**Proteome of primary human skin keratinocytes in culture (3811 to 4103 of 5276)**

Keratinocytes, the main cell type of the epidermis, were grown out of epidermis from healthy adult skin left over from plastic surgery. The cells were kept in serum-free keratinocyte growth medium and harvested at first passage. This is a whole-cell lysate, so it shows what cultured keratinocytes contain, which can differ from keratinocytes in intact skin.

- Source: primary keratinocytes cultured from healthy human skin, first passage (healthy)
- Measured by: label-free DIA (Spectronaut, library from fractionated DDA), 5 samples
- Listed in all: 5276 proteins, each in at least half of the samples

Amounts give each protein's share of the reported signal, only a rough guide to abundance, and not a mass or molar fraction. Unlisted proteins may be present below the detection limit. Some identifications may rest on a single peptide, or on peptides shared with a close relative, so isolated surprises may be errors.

- COQ9 – Ubiquinone biosynthesis protein COQ9, mitochondrial | 16 ppm
- MED30 – Mediator of RNA polymerase II transcription subunit 30 | 16 ppm
- SETDB1 – Histone-lysine N-methyltransferase SETDB1 | 16 ppm
- CPPED1 – Serine/threonine-protein phosphatase CPPED1 | 16 ppm
- GRK2 – Beta-adrenergic receptor kinase 1 | 16 ppm
- ANAPC7 – Anaphase-promoting complex subunit 7 | 16 ppm
- MCAM – Cell surface glycoprotein MUC18 | 16 ppm
- PAPSS2 – Bifunctional 3'-phosphoadenosine 5'-phosphosulfate synthase 2 | 16 ppm
- DPY19L1 – Dpy-19 like C-mannosyltransferase 1 | 16 ppm
- ATPAF2 – ATP synthase mitochondrial F1 complex assembly factor 2 | 16 ppm
- PTPN9 – Tyrosine-protein phosphatase non-receptor type 9 | 16 ppm
- EXOC3 – Exocyst complex component 3 | 16 ppm
- ARHGEF18 – Rho guanine nucleotide exchange factor 18 | 16 ppm
- C17orf75 – Protein Njmu-R1 | 16 ppm
- CCDC43 – Coiled-coil domain-containing protein 43 | 16 ppm
- CDC42BPB – Serine/threonine-protein kinase MRCK beta | 16 ppm
- MTCL2 – Microtubule cross-linking factor 2 | 16 ppm
- NCBP3 – Nuclear cap-binding protein subunit 3 | 16 ppm
- FAM20B – Glycosaminoglycan xylosylkinase | 16 ppm
- ARFGAP3 – ADP-ribosylation factor GTPase-activating protein 3 | 16 ppm
- SMAP1 – Stromal membrane-associated protein 1 | 16 ppm
- RPP38 – Ribonuclease P protein subunit p38 | 16 ppm
- DCAF1 – DDB1- and CUL4-associated factor 1 | 16 ppm
- HPSE – Heparanase | 16 ppm
- PTPRK – Receptor-type tyrosine-protein phosphatase kappa | 16 ppm
- VIRMA – Protein virilizer homolog | 16 ppm
- LLGL1 – Lethal(2) giant larvae protein homolog 1 | 16 ppm
- RIPK1 – Receptor-interacting serine/threonine-protein kinase 1 | 16 ppm
- INTS7 – Integrator complex subunit 7 | 16 ppm
- NOB1 – RNA-binding protein NOB1 | 16 ppm
- RBM27 – RNA-binding protein 27 | 16 ppm
- OSBPL10 – Oxysterol-binding protein-related protein 10 | 16 ppm
- FUCA1 – Tissue alpha-L-fucosidase | 16 ppm
- MAGOH – Protein mago nashi homolog | 16 ppm
- GMDS – GDP-mannose 4,6 dehydratase | 16 ppm
- PLRG1 – Pleiotropic regulator 1 | 16 ppm
- KLK6 – Kallikrein-6 | 16 ppm
- PPP4R2 – Serine/threonine-protein phosphatase 4 regulatory subunit 2 | 16 ppm
- GALNT6 – Polypeptide N-acetylgalactosaminyltransferase 6 | 16 ppm
- ASMTL – Probable bifunctional dTTP/UTP pyrophosphatase/methyltransferase protein | 16 ppm
- ZNF385A – Zinc finger protein 385A | 16 ppm
- FECH – Ferrochelatase, mitochondrial | 16 ppm
- ETFDH – Electron transfer flavoprotein-ubiquinone oxidoreductase, mitochondrial | 16 ppm
- MAPT – Microtubule-associated protein tau | 16 ppm
- NF2 – Merlin | 16 ppm
- PUM2 – Pumilio homolog 2 | 16 ppm
- PTK2 – Focal adhesion kinase 1 | 16 ppm
- STAP2 – Signal-transducing adaptor protein 2 | 15 ppm
- STRN4 – Striatin-4 | 15 ppm
- PALS2 – Protein PALS2 | 15 ppm
- MAN1A2 – Mannosyl-oligosaccharide 1,2-alpha-mannosidase IB | 15 ppm
- SCEL – Sciellin | 15 ppm
- LAGE3 – EKC/KEOPS complex subunit LAGE3 | 15 ppm
- RNF20 – E3 ubiquitin-protein ligase BRE1A | 15 ppm
- ZBTB7A – Zinc finger and BTB domain-containing protein 7A | 15 ppm
- ABAT – 4-aminobutyrate aminotransferase, mitochondrial | 15 ppm
- SYNPO – Synaptopodin | 15 ppm
- NFS1 – Cysteine desulfurase | 15 ppm
- RBM15 – RNA-binding protein 15 | 15 ppm
- BAZ2A – Bromodomain adjacent to zinc finger domain protein 2A | 15 ppm
- ASS1 – Argininosuccinate synthase | 15 ppm
- NBN – Nibrin | 15 ppm
- PELO – Protein pelota homolog | 15 ppm
- TJAP1 – Tight junction-associated protein 1 | 15 ppm
- RRP15 – RRP15-like protein | 15 ppm
- COQ8B – Atypical kinase COQ8B, mitochondrial | 15 ppm
- MYCBP2 – E3 ubiquitin-protein ligase MYCBP2 | 15 ppm
- NBAS – NBAS subunit of NRZ tethering complex | 15 ppm
- BPNT2 – Golgi-resident adenosine 3',5'-bisphosphate 3'-phosphatase | 15 ppm
- ZC3H7B – Zinc finger CCCH domain-containing protein 7B | 15 ppm
- MRPS10 – Small ribosomal subunit protein uS10m | 15 ppm
- RAI14 – Ankycorbin | 15 ppm
- CTDP1 – RNA polymerase II subunit A C-terminal domain phosphatase | 15 ppm
- CTNNBIP1 – Beta-catenin-interacting protein 1 | 15 ppm
- SLC2A3 – Solute carrier family 2, facilitated glucose transporter member 3 | 15 ppm
- SERPINE2 – Glia-derived nexin | 15 ppm
- RFX1 – MHC class II regulatory factor RFX1 | 15 ppm
- KDM3B – Lysine-specific demethylase 3B | 15 ppm
- GIMAP7 – GTPase IMAP family member 7 | 15 ppm
- KIF1C – Kinesin-like protein KIF1C | 15 ppm
- CCDC90B – Coiled-coil domain-containing protein 90B, mitochondrial | 15 ppm
- NDRG2 – Protein NDRG2 | 15 ppm
- NECTIN2 – Nectin-2 | 15 ppm
- CANT1 – Soluble calcium-activated nucleotidase 1 | 15 ppm
- TPMT – Thiopurine S-methyltransferase | 15 ppm
- PANX1 – Pannexin-1 | 15 ppm
- TBC1D23 – TBC1 domain family member 23 | 15 ppm
- DNLZ – DNL-type zinc finger protein | 15 ppm
- RHOT1 – Mitochondrial Rho GTPase 1 | 15 ppm
- RBM12B – RNA-binding protein 12B | 15 ppm
- PNO1 – RNA-binding protein PNO1 | 15 ppm
- RABIF – Guanine nucleotide exchange factor MSS4 | 15 ppm
- VPS33A – Vacuolar protein sorting-associated protein 33A | 15 ppm
- CBR3 – Carbonyl reductase [NADPH] 3 | 15 ppm
- REPS1 – RalBP1-associated Eps domain-containing protein 1 | 15 ppm
- RABGAP1 – Rab GTPase-activating protein 1 | 15 ppm
- ARHGAP18 – Rho GTPase-activating protein 18 | 15 ppm
- DEF6 – Differentially expressed in FDCP 6 homolog | 15 ppm
- SUMO1 – Small ubiquitin-related modifier 1 | 15 ppm
- KRI1 – Protein KRI1 homolog | 15 ppm
- BRCC3 – Lys-63-specific deubiquitinase BRCC36 | 15 ppm
- VCPIP1 – Deubiquitinating protein VCPIP1 | 15 ppm
- PTPN23 – Tyrosine-protein phosphatase non-receptor type 23 | 15 ppm
- CYB561D2 – Transmembrane reductase CYB561D2 | 15 ppm
- AKAP9 – A-kinase anchor protein 9 | 15 ppm
- WDR3 – WD repeat-containing protein 3 | 15 ppm
- KCTD5 – BTB/POZ domain-containing protein KCTD5 | 15 ppm
- CCDC88B – Coiled-coil domain-containing protein 88B | 15 ppm
- NDUFA7 – NADH dehydrogenase [ubiquinone] 1 alpha subcomplex subunit 7 | 15 ppm
- ALDH1B1 – Aldehyde dehydrogenase X, mitochondrial | 15 ppm
- NLRX1 – NLR family member X1 | 15 ppm
- PISD – Phosphatidylserine decarboxylase proenzyme, mitochondrial | 15 ppm
- RRP36 – Ribosomal RNA processing protein 36 homolog | 15 ppm
- GTF2E1 – General transcription factor IIE subunit 1 | 15 ppm
- ZC3H4 – Zinc finger CCCH domain-containing protein 4 | 15 ppm
- URB1 – Nucleolar pre-ribosomal-associated protein 1 | 15 ppm
- C1GALT1 – Glycoprotein-N-acetylgalactosamine 3-beta-galactosyltransferase 1 | 15 ppm
- SRGAP1 – SLIT-ROBO Rho GTPase-activating protein 1 | 15 ppm
- NOTCH3 – Neurogenic locus notch homolog protein 3 | 15 ppm
- CHTF18 – Chromosome transmission fidelity protein 18 homolog | 15 ppm
- CFL2 – Cofilin-2 | 15 ppm
- SNX18 – Sorting nexin-18 | 15 ppm
- PTDSS1 – Phosphatidylserine synthase 1 | 15 ppm
- ERCC1 – DNA excision repair protein ERCC-1 | 15 ppm
- COMMD6 – COMM domain-containing protein 6 | 15 ppm
- PPP6R3 – Serine/threonine-protein phosphatase 6 regulatory subunit 3 | 15 ppm
- TRIM4 – E3 ubiquitin-protein ligase TRIM4 | 15 ppm
- RPP14 – Ribonuclease P protein subunit p14 | 15 ppm
- GPSM1 – G-protein-signaling modulator 1 | 15 ppm
- CDKN2AIP – CDKN2A-interacting protein | 15 ppm
- TUBA3C | 15 ppm
- GCFC2 – Intron Large complex component GCFC2 | 15 ppm
- GMEB2 – Glucocorticoid modulatory element-binding protein 2 | 15 ppm
- WIPF2 – WAS/WASL-interacting protein family member 2 | 15 ppm
- WDR4 – tRNA (guanine-N(7)-)-methyltransferase non-catalytic subunit WDR4 | 15 ppm
- A0A1W2PRB8 – Cofactor required for Sp1 transcriptional activation subunit 6 | 15 ppm
- UHRF1 – E3 ubiquitin-protein ligase UHRF1 | 15 ppm
- UBE2J1 – Ubiquitin-conjugating enzyme E2 J1 | 15 ppm
- PPP1R8 – Nuclear inhibitor of protein phosphatase 1 | 15 ppm
- NOSIP – Nitric oxide synthase-interacting protein | 14 ppm
- SHPK – Sedoheptulokinase | 14 ppm
- GPAT4 – Glycerol-3-phosphate acyltransferase 4 | 14 ppm
- MAGOHB – Protein mago nashi homolog 2 | 14 ppm
- LANCL2 – LanC-like protein 2 | 14 ppm
- PSME4 – Proteasome activator complex subunit 4 | 14 ppm
- HDDC2 – 5'-deoxynucleotidase HDDC2 | 14 ppm
- ACOX2 – Peroxisomal acyl-coenzyme A oxidase 2 | 14 ppm
- WARS2 – Tryptophan--tRNA ligase, mitochondrial | 14 ppm
- PLAUR – Urokinase plasminogen activator surface receptor | 14 ppm
- DENND10 – DENN domain-containing protein 10 | 14 ppm
- NDUFAF1 – Complex I intermediate-associated protein 30, mitochondrial | 14 ppm
- ARMC8 – Armadillo repeat-containing protein 8 | 14 ppm
- COG1 – Conserved oligomeric Golgi complex subunit 1 | 14 ppm
- CALCOCO2 – Calcium-binding and coiled-coil domain-containing protein 2 | 14 ppm
- ATF7IP – Activating transcription factor 7-interacting protein 1 | 14 ppm
- NCK2 – Cytoplasmic protein NCK2 | 14 ppm
- MAD1L1 – Mitotic spindle assembly checkpoint protein MAD1 | 14 ppm
- MRPS18C – Small ribosomal subunit protein bS18m | 14 ppm
- GBE1 – 1,4-alpha-glucan-branching enzyme | 14 ppm
- VPS25 – Vacuolar protein-sorting-associated protein 25 | 14 ppm
- RELCH – RAB11-binding protein RELCH | 14 ppm
- IMP4 – U3 small nucleolar ribonucleoprotein protein IMP4 | 14 ppm
- NFIC – Nuclear factor 1 C-type | 14 ppm
- RGS10 – Regulator of G-protein signaling 10 | 14 ppm
- PPHLN1 – Periphilin-1 | 14 ppm
- SLC44A1 – Choline transporter-like protein 1 | 14 ppm
- RAB27B – Ras-related protein Rab-27B | 14 ppm
- TFB2M – Dimethyladenosine transferase 2, mitochondrial | 14 ppm
- FAM169A – Soluble lamin-associated protein of 75 kDa | 14 ppm
- PWP1 – Periodic tryptophan protein 1 homolog | 14 ppm
- EPN3 – Epsin-3 | 14 ppm
- PTGR2 – Prostaglandin reductase 2 | 14 ppm
- IREB2 – Iron-responsive element-binding protein 2 | 14 ppm
- ANAPC1 – Anaphase-promoting complex subunit 1 | 14 ppm
- KRT4 – Keratin, type II cytoskeletal 4 | 14 ppm
- SPPL2A – Signal peptide peptidase-like 2A | 14 ppm
- SLC15A4 – Solute carrier family 15 member 4 | 14 ppm
- MTMR1 – Phosphatidylinositol-3-phosphate phosphatase MTMR1 | 14 ppm
- APPL1 – DCC-interacting protein 13-alpha | 14 ppm
- TIMM29 – Mitochondrial import inner membrane translocase subunit Tim29 | 14 ppm
- EIF2AK4 – eIF-2-alpha kinase GCN2 | 14 ppm
- ACAD10 – Acyl-CoA dehydrogenase family member 10 | 14 ppm
- STK4 – Serine/threonine-protein kinase 4 | 14 ppm
- NKRF – NF-kappa-B-repressing factor | 14 ppm
- FOXO3 – Forkhead box protein O3 | 14 ppm
- GPC1 – Glypican-1 | 14 ppm
- GTF2E2 – Transcription initiation factor IIE subunit beta | 14 ppm
- THOC7 – THO complex subunit 7 | 14 ppm
- SLC39A10 – Zinc transporter ZIP10 | 14 ppm
- SBF1 – Myotubularin-related protein 5 | 14 ppm
- CMC4 – Cx9C motif-containing protein 4 | 14 ppm
- MED24 – Mediator of RNA polymerase II transcription subunit 24 | 14 ppm
- ASH2L – Set1/Ash2 histone methyltransferase complex subunit ASH2 | 14 ppm
- SPC24 – Kinetochore protein Spc24 | 14 ppm
- MBD1 – Methyl-CpG-binding domain protein 1 | 14 ppm
- UXT – Protein UXT | 14 ppm
- ARMCX1 – Armadillo repeat-containing X-linked protein 1 | 14 ppm
- NF1 – Neurofibromin | 14 ppm
- MFSD1 – Lysosomal dipeptide transporter MFSD1 | 14 ppm
- CHMP4C – Charged multivesicular body protein 4c | 14 ppm
- COX19 – Cytochrome c oxidase assembly protein COX19 | 14 ppm
- TMEM65 – Transmembrane protein 65 | 14 ppm
- LARS2 – Leucine--tRNA ligase, mitochondrial | 14 ppm
- ECHDC3 – Enoyl-CoA hydratase domain-containing protein 3, mitochondrial | 14 ppm
- MRFAP1 – MORF4 family-associated protein 1 | 14 ppm
- CHMP4A – Charged multivesicular body protein 4a | 14 ppm
- BRD2 – Bromodomain-containing protein 2 | 14 ppm
- MED21 – Mediator of RNA polymerase II transcription subunit 21 | 14 ppm
- GTF2H4 – General transcription factor IIH subunit 4 | 14 ppm
- MMTAG2 – Multiple myeloma tumor-associated protein 2 | 14 ppm
- FOCAD – Focadhesin | 14 ppm
- RPRD2 – Regulation of nuclear pre-mRNA domain-containing protein 2 | 14 ppm
- CUL2 – Cullin-2 | 14 ppm
- CDK9 – Cyclin-dependent kinase 9 | 14 ppm
- GGCX – Vitamin K-dependent gamma-carboxylase | 14 ppm
- CEPT1 – Choline/ethanolaminephosphotransferase 1 | 14 ppm
- BORCS6 – BLOC-1-related complex subunit 6 | 14 ppm
- ERGIC2 – Endoplasmic reticulum-Golgi intermediate compartment protein 2 | 14 ppm
- SNX5 – Sorting nexin-5 | 14 ppm
- MCCC1 – Methylcrotonoyl-CoA carboxylase subunit alpha, mitochondrial | 14 ppm
- SLC6A11 – Sodium- and chloride-dependent GABA transporter 3 | 14 ppm
- ARHGAP17 – Rho GTPase-activating protein 17 | 14 ppm
- POGLUT1 – Protein O-glucosyltransferase 1 | 14 ppm
- CADPS – Calcium-dependent secretion activator 1 | 13 ppm
- RPS6KA3 – Ribosomal protein S6 kinase alpha-3 | 13 ppm
- LHPP – Phospholysine phosphohistidine inorganic pyrophosphate phosphatase | 13 ppm
- DHTKD1 – 2-oxoadipate dehydrogenase complex component E1 | 13 ppm
- LRRC1 – Leucine-rich repeat-containing protein 1 | 13 ppm
- TRIM33 – E3 ubiquitin-protein ligase TRIM33 | 13 ppm
- PPP1R10 – Serine/threonine-protein phosphatase 1 regulatory subunit 10 | 13 ppm
- NVL – Nuclear valosin-containing protein-like | 13 ppm
- ESF1 – ESF1 homolog | 13 ppm
- FXR2 – RNA-binding protein FXR2 | 13 ppm
- LONP2 – Lon protease homolog 2, peroxisomal | 13 ppm
- GLA – Alpha-galactosidase A | 13 ppm
- LLPH – Protein LLP homolog | 13 ppm
- DUS2 – tRNA-dihydrouridine(20) synthase [NAD(P)+]-like | 13 ppm
- CRYAB – Alpha-crystallin B chain | 13 ppm
- MAP3K4 – Mitogen-activated protein kinase kinase kinase 4 | 13 ppm
- OTULIN – Ubiquitin thioesterase otulin | 13 ppm
- POLD2 – DNA polymerase delta subunit 2 | 13 ppm
- CCDC9B – Coiled-coil domain-containing protein 9B | 13 ppm
- ALG3 – Dol-P-Man:Man(5)GlcNAc(2)-PP-Dol alpha-1,3-mannosyltransferase | 13 ppm
- LCMT1 – Leucine carboxyl methyltransferase 1 | 13 ppm
- NRBF2 – Nuclear receptor-binding factor 2 | 13 ppm
- MPHOSPH6 – M-phase phosphoprotein 6 | 13 ppm
- PITHD1 – PITH domain-containing protein 1 | 13 ppm
- GPR89A/GPR89B – Golgi pH regulator A | 13 ppm
- UFC1 – Ubiquitin-fold modifier-conjugating enzyme 1 | 13 ppm
- ANK2 – Ankyrin 2 | 13 ppm
- POLR2D – DNA-directed RNA polymerase II subunit RPB4 | 13 ppm
- SETD3 – Actin-histidine N-methyltransferase | 13 ppm
- YIF1A – Protein YIF1A | 13 ppm
- UBR5 – E3 ubiquitin-protein ligase UBR5 | 13 ppm
- CHUK – Inhibitor of nuclear factor kappa-B kinase subunit alpha | 13 ppm
- EEFSEC – Selenocysteine-specific elongation factor | 13 ppm
- PDP1 – [Pyruvate dehydrogenase [acetyl-transferring]]-phosphatase 1, mitochondrial | 13 ppm
- IGSF3 – Immunoglobulin superfamily member 3 | 13 ppm
- GAA – Lysosomal alpha-glucosidase | 13 ppm
- SNX27 – Sorting nexin-27 | 13 ppm
- FTO – Alpha-ketoglutarate-dependent dioxygenase FTO | 13 ppm
- AASDHPPT – L-aminoadipate-semialdehyde dehydrogenase-phosphopantetheinyl transferase | 13 ppm
- AFAP1 – Actin filament-associated protein 1 | 13 ppm
- LTV1 – Protein LTV1 homolog | 13 ppm
- INTS6 – Integrator complex subunit 6 | 13 ppm
- ACAP2 – Arf-GAP with coiled-coil, ANK repeat and PH domain-containing protein 2 | 13 ppm
- AP3B2 – AP-3 complex subunit beta-2 | 13 ppm
- TMEM70 – Transmembrane protein 70, mitochondrial | 13 ppm
- DSE – Dermatan-sulfate epimerase | 13 ppm
- HTRA1 – Serine protease HTRA1 | 13 ppm
- GTF3C2 – General transcription factor 3C polypeptide 2 | 13 ppm
- DIDO1 – Death-inducer obliterator 1 | 13 ppm
- RSRC2 – Arginine/serine-rich coiled-coil protein 2 | 13 ppm
- NTM – Neurotrimin | 13 ppm
- AGA – N(4)-(beta-N-acetylglucosaminyl)-L-asparaginase | 13 ppm
- SNX4 – Sorting nexin-4 | 13 ppm
- HIF1AN – Hypoxia-inducible factor 1-alpha inhibitor | 13 ppm
- PARP12 – Protein mono-ADP-ribosyltransferase PARP12 | 13 ppm
- UBR1 – E3 ubiquitin-protein ligase UBR1 | 13 ppm
- NOL3 – Nucleolar protein 3 | 13 ppm
- TCHH – Trichohyalin | 13 ppm
- PLD2 – Phospholipase D2 | 13 ppm
- ABHD12 – Lysophosphatidylserine lipase ABHD12 | 13 ppm
- PRPF38B – Pre-mRNA-splicing factor 38B | 13 ppm
- CARMIL1 – F-actin-uncapping protein LRRC16A | 13 ppm
- TMEM209 – Transmembrane protein 209 | 13 ppm
- CPS1 – Carbamoyl-phosphate synthase [ammonia], mitochondrial | 13 ppm
- DGAT1 – Diacylglycerol O-acyltransferase 1 | 13 ppm
- MTFP1 – Mitochondrial fission process protein 1 | 13 ppm
- TTPAL – Alpha-tocopherol transfer protein-like | 13 ppm
- SLC39A7 – Zinc transporter SLC39A7 | 13 ppm
- ZNF841 – Zinc finger protein 841 | 13 ppm
- TIA1 – Cytotoxic granule associated RNA binding protein TIA1 | 13 ppm